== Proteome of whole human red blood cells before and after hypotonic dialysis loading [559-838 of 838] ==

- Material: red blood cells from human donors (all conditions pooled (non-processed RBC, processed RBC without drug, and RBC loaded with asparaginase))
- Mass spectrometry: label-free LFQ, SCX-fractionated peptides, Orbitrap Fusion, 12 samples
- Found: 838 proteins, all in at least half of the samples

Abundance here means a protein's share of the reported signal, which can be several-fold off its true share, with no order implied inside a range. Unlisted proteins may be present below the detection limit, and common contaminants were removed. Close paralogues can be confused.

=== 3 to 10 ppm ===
symbol	description
AAMDC	Mth938 domain-containing protein
ABCE1	ATP-binding cassette sub-family E member 1
ADD3	Gamma-adducin
ADPRS	ADP-ribosylhydrolase ARH3
ADRM1	Proteasomal ubiquitin receptor ADRM1
ANXA1	Annexin A1
ANXA4	Annexin A4
AP1B1	AP-1 complex subunit beta-1
ARIH2	E3 ubiquitin-protein ligase ARIH2
ASPSCR1	Tether containing UBX domain for GLUT4
ATL3	Atlastin-3
ATP11C	Phospholipid-transporting ATPase IG
ATP2B1	Plasma membrane calcium-transporting ATPase 1
ATXN3	Ataxin-3
BAG1	BAG family molecular chaperone regulator 1
BPNT1	3'(2'),5'-bisphosphate nucleotidase 1
CAB39	Calcium-binding protein 39
CAD	Multifunctional protein CAD
CARS1	Cysteine--tRNA ligase, cytoplasmic
CASP3	Caspase-3
CD44	CD44 antigen
CDK6	Cyclin-dependent kinase 6
CHMP4B	Charged multivesicular body protein 4b
CHMP6	Charged multivesicular body protein 6
CHORDC1	Cysteine and histidine-rich domain-containing protein 1
CIAO2A	Cytosolic iron-sulfur assembly component 2A
CISD2	CDGSH iron-sulfur domain-containing protein 2
CORO7	Coronin-7
CRK	Adapter molecule crk
CSNK1A1/CSNK1A1L	Casein kinase I isoform alpha
CTPS1	CTP synthase 1
CTPS2	CTP synthase 2
CUL4A	Cullin-4A
DBI	Acyl-CoA-binding protein
DCAF11	DDB1- and CUL4-associated factor 11
DENR	Density-regulated protein
DNAJB4	DnaJ homolog subfamily B member 4
DNAJC13	DnaJ homolog subfamily C member 13
DPCD	Protein DPCD
ECPAS	Proteasome adapter and scaffold protein ECM29
EEF2	Elongation factor 2
EIF2S2	Eukaryotic translation initiation factor 2 subunit 2
EIF4A3	Eukaryotic initiation factor 4A-III
EIF4E	Eukaryotic translation initiation factor 4E
EIF4G1	Eukaryotic translation initiation factor 4 gamma 1
ELOC	Elongin-C
EPS15	Epidermal growth factor receptor substrate 15
EPS15L1	Epidermal growth factor receptor substrate 15-like 1
F11R	Junctional adhesion molecule A
FKBP3	Peptidyl-prolyl cis-trans isomerase FKBP3
GMPPA	Mannose-1-phosphate guanylyltransferase regulatory subunit alpha
GMPR2	GMP reductase 2
GNAI2	Guanine nucleotide-binding protein G(i) subunit alpha-2
GNAS	Guanine nucleotide-binding protein G(s) subunit alpha isoforms short
GSPT1/GSPT2	Eukaryotic peptide chain release factor GTP-binding subunit ERF3A
GSTM3	Glutathione S-transferase Mu 3
HDDC2	5'-deoxynucleotidase HDDC2
HEBP2	Heme-binding protein 2
HNRNPA1/HNRNPA1L2	Heterogeneous nuclear ribonucleoprotein A1
HNRNPF	Heterogeneous nuclear ribonucleoprotein F
HNRNPH1	Heterogeneous nuclear ribonucleoprotein H
HSPH1	Heat shock protein 105 kDa
IAH1	Isoamyl acetate-hydrolyzing esterase 1 homolog
ICAM4	Intercellular adhesion molecule 4
KCMF1	E3 ubiquitin-protein ligase KCMF1
KIF5B	Kinesin-1 heavy chain
KPNA1	Importin subunit alpha-5
KPNA6	Importin subunit alpha-7
KRAS	GTPase KRas
LGALS3	Galectin-3
LHPP	Phospholysine phosphohistidine inorganic pyrophosphate phosphatase
LRRC57	Leucine-rich repeat-containing protein 57
MAP2K3	Dual specificity mitogen-activated protein kinase kinase 3
MAT2A	S-adenosylmethionine synthase isoform type-2
MAT2B	Methionine adenosyltransferase 2 subunit beta
MCTS1	Malignant T-cell-amplified sequence 1
MRI1	Methylthioribose-1-phosphate isomerase
MVD	Diphosphomevalonate decarboxylase
MYH10	Myosin-10
NACA	Nascent polypeptide-associated complex subunit alpha, muscle-specific form
NADSYN1	Glutamine-dependent NAD(+) synthetase
NAMPT	Nicotinamide phosphoribosyltransferase
NEDD8	Ubiquitin-like protein NEDD8
NPL	N-acetylneuraminate lyase
NR2C2AP	Nuclear receptor 2C2-associated protein
NRBP1	Nuclear receptor-binding protein
NT5C3A	Cytosolic 5'-nucleotidase 3A
OSBP2	Oxysterol-binding protein 2
PAK2	Serine/threonine-protein kinase PAK 2
PCNP	PEST proteolytic signal-containing nuclear protein
PDCD5	Programmed cell death protein 5
PDE12	2',5'-phosphodiesterase 12
PEF1	Peflin
PFDN2	Prefoldin subunit 2
PFN1	Profilin-1
PIEZO1	Piezo-type mechanosensitive ion channel component 1
PIN1	Peptidyl-prolyl cis-trans isomerase NIMA-interacting 1
PLPBP	Pyridoxal phosphate homeostasis protein
PNPO	Pyridoxine-5'-phosphate oxidase
PPIL1	Peptidyl-prolyl cis-trans isomerase-like 1
PPIL3	Peptidyl-prolyl cis-trans isomerase-like 3
PPP6C	Serine/threonine-protein phosphatase 6 catalytic subunit
PRKACA	cAMP-dependent protein kinase catalytic subunit alpha
PRPS2	Ribose-phosphate pyrophosphokinase 2
PSMG2	Proteasome assembly chaperone 2
PSMG3	Proteasome assembly chaperone 3
PUDP	Pseudouridine-5'-phosphatase
QNG1	Queuosine 5'-phosphate N-glycosylase/hydrolase
RAB18	Ras-related protein Rab-18
RAB2A	Ras-related protein Rab-2A
RAB35	Ras-related protein Rab-35
RAB5A	Ras-related protein Rab-5A
RAB8B	Ras-related protein Rab-8B
RALA	Ras-related protein Ral-A
RAP1B/RAP1BL	Ras-related protein Rap-1b
RBX1	E3 ubiquitin-protein ligase RBX1
RIDA	2-iminobutanoate/2-iminopropanoate deaminase
RP2	Protein XRP2
RPE/RPEL1	Ribulose-phosphate 3-epimerase
RPLP0/RPLP0P6	Large ribosomal subunit protein uL10
RPS6KA3	Ribosomal protein S6 kinase alpha-3
RSU1	Ras suppressor protein 1
SCRN1	Secernin-1
SEC22B	Vesicle-trafficking protein SEC22b
SEMA7A	Semaphorin-7A
SLK	STE20-like serine/threonine-protein kinase
SMIM1	Small integral membrane protein 1
SNAP23	Synaptosomal-associated protein 23
SNX2	Sorting nexin-2
SSB	Lupus La protein
STX4	Syntaxin-4
SYNCRIP	Heterogeneous nuclear ribonucleoprotein Q
TATDN1	Deoxyribonuclease TATDN1
TCEA1	Transcription elongation factor A protein 1
TLN1	Talin-1
TNS1	Tensin-1
TSC22D4	TSC22 domain family protein 4
UBA5	Ubiquitin-like modifier-activating enzyme 5
UBXN1	UBX domain-containing protein 1
UCHL5	Ubiquitin carboxyl-terminal hydrolase isozyme L5
UGGT1	UDP-glucose:glycoprotein glucosyltransferase 1
USP47	Ubiquitin carboxyl-terminal hydrolase 47
VAC14	Protein VAC14 homolog
VAMP3	Vesicle-associated membrane protein 3
VAPA	Vesicle-associated membrane protein-associated protein A
VAPB	Vesicle-associated membrane protein-associated protein B/C
WDR44	WD repeat-containing protein 44
WDR81	WD repeat-containing protein 81
WDR91	WD repeat-containing protein 91
XK	Endoplasmic reticulum membrane adapter protein XK
YBX3	Y-box-binding protein 3
ZC3HAV1	Zinc finger CCCH-type antiviral protein 1

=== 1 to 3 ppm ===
gene	name
ABCC4	ATP-binding cassette sub-family C member 4
ABCG2	Broad substrate specificity ATP-binding cassette transporter ABCG2
ABRAXAS2	BRISC complex subunit Abraxas 2
ACHE	Acetylcholinesterase
ACO1	Cytoplasmic aconitate hydratase
ACSL6	Long-chain-fatty-acid--CoA ligase 6
ACTR3	Actin-related protein 3
AHSA1	Activator of 90 kDa heat shock protein ATPase homolog 1
AIDA	Axin interactor, dorsalization-associated protein
ANKRD28	Serine/threonine-protein phosphatase 6 regulatory ankyrin repeat subunit A
AP2A2	AP-2 complex subunit alpha-2
AP2S1	AP-2 complex subunit sigma
ATG4A	Cysteine protease ATG4A
ATP1A1	Sodium/potassium-transporting ATPase subunit alpha-1
ATP7A	Copper-transporting ATPase 1
BABAM1	BRISC and BRCA1-A complex member 1
BAG6	Large proline-rich protein BAG6
BMP2K	BMP-2-inducible protein kinase
CAPN5	Calpain-5
CCDC124	Coiled-coil domain-containing protein 124
CD2AP	CD2-associated protein
CD55	Complement decay-accelerating factor
CIAPIN1	Anamorsin
CLIC2	Chloride intracellular channel protein 2
CLTB	Clathrin light chain B
CPNE3	Copine-3
CSNK2A1/CSNK2A3	Casein kinase II subunit alpha
DAAM1	Disheveled-associated activator of morphogenesis 1
DCAF6	DDB1- and CUL4-associated factor 6
DPP9	Dipeptidyl peptidase 9
DPYSL2	Dihydropyrimidinase-related protein 2
DSP	Desmoplakin
ECHDC1	Ethylmalonyl-CoA decarboxylase
ENOSF1	Mitochondrial enolase superfamily member 1
ERP29	Endoplasmic reticulum resident protein 29
ERP44	Endoplasmic reticulum resident protein 44
FLNA	Filamin-A
GANAB	Neutral alpha-glucosidase AB
GMPS	GMP synthase [glutamine-hydrolyzing]
GNAI3	Guanine nucleotide-binding protein G(i) subunit alpha-3
GNAQ	Guanine nucleotide-binding protein G(q) subunit alpha
GNPDA2	Glucosamine-6-phosphate deaminase 2
GSN	Gelsolin
HBS1L	HBS1-like protein
HDDC3	Guanosine-3',5'-bis(diphosphate) 3'-pyrophosphohydrolase MESH1
HDHD2	Haloacid dehalogenase-like hydrolase domain-containing protein 2
HGH1	Protein HGH1 homolog
HNRNPD	Heterogeneous nuclear ribonucleoprotein D0
HNRNPH3	Heterogeneous nuclear ribonucleoprotein H3
HRAS	GTPase HRas
HSPBP1	Hsp70-binding protein 1
IFIT5	Interferon-induced protein with tetratricopeptide repeats 5
IMPACT	Protein IMPACT
INPP5D	Phosphatidylinositol 3,4,5-trisphosphate 5-phosphatase 1
IPO4	Importin-4
ISG20	Interferon-stimulated gene 20 kDa protein
LAP3	Cytosol aminopeptidase
LMAN2	Vesicular integral-membrane protein VIP36
MAGOHB/MAGOH	Protein mago nashi homolog 2
MARK3	MAP/microtubule affinity-regulating kinase 3
MINDY3	Ubiquitin carboxyl-terminal hydrolase MINDY-3
MYL6	Myosin light polypeptide 6
MYO18A	Unconventional myosin-XVIIIa
NAGK	N-acetyl-D-glucosamine kinase
NHLRC2	NHL repeat-containing protein 2
NUDCD1	NudC domain-containing protein 1
PALS2	Protein PALS2
PCBP2	Poly(rC)-binding protein 2
PDCD6	Programmed cell death protein 6
PDIA6	Protein disulfide-isomerase A6
PLAA	Phospholipase A-2-activating protein
PNPLA6	Patatin-like phospholipase domain-containing protein 6
PPIB	Peptidyl-prolyl cis-trans isomerase B
PRKCSH	Glucosidase 2 subunit beta
PRUNE1	Exopolyphosphatase PRUNE1
RAB2B	Ras-related protein Rab-2B
RABGAP1L	Rab GTPase-activating protein 1-like
RABGGTA	Geranylgeranyl transferase type-2 subunit alpha
RABGGTB	Geranylgeranyl transferase type-2 subunit beta
RBM8A	RNA-binding protein 8A
RNPEP	Aminopeptidase B
ROCK2	Rho-associated protein kinase 2
RPS17	Small ribosomal subunit protein eS17
SARS1	Serine--tRNA ligase, cytoplasmic
SELENOO	Protein adenylyltransferase SelO, mitochondrial
SEPSECS	O-phosphoseryl-tRNA(Sec) selenium transferase
SLC16A1	Monocarboxylate transporter 1
SLC2A14/SLC2A3	Solute carrier family 2, facilitated glucose transporter member 14
SLC30A1	Proton-coupled zinc antiporter SLC30A1
SMYD5	Protein-lysine N-trimethyltransferase SMYD5
SNX5	Sorting nexin-5
STXBP2	Syntaxin-binding protein 2
STXBP3	Syntaxin-binding protein 3
TAOK3	Serine/threonine-protein kinase TAO3
TBC1D17	TBC1 domain family member 17
TLN2	Talin-2
TMT1A	Thiol S-methyltransferase TMT1A
USP24	Ubiquitin carboxyl-terminal hydrolase 24
VBP1	Prefoldin subunit 3
VPS13A	Intermembrane lipid transfer protein VPS13A
VPS25	Vacuolar protein-sorting-associated protein 25
VPS35	Vacuolar protein sorting-associated protein 35
VPS36	Vacuolar protein-sorting-associated protein 36
XPO4	Exportin-4

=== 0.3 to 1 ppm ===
gene	protein
ABCC1	Multidrug resistance-associated protein 1
ACSL3	Fatty acid CoA ligase Acsl3
ACSL4	Long-chain-fatty-acid--CoA ligase 4
APOA1	Apolipoprotein A-I
ATE1	Arginyl-tRNA--protein transferase 1
BRCC3	Lys-63-specific deubiquitinase BRCC36
C2CD2L	Phospholipid transfer protein C2CD2L
CALCOCO1	Calcium-binding and coiled-coil domain-containing protein 1
CR1	Complement receptor type 1
EIF2B2	Translation initiation factor eIF2B subunit beta
GRK6	G protein-coupled receptor kinase 6
HNRNPA2B1	Heterogeneous nuclear ribonucleoproteins A2/B1
IFI35	Interferon-induced 35 kDa protein
JUP	Junction plakoglobin
NCEH1	Neutral cholesterol ester hydrolase 1
NMNAT3	Nicotinamide/nicotinic acid mononucleotide adenylyltransferase 3
PDIA4	Protein disulfide-isomerase A4
PTBP1	Polypyrimidine tract-binding protein 1
SLC43A2	Large neutral amino acids transporter small subunit 4
STK24	Serine/threonine-protein kinase 24
SYK	Tyrosine-protein kinase SYK
TARS1	Threonine--tRNA ligase 1, cytoplasmic
TMED2	Transmembrane emp24 domain-containing protein 2
VPS13C	Intermembrane lipid transfer protein VPS13C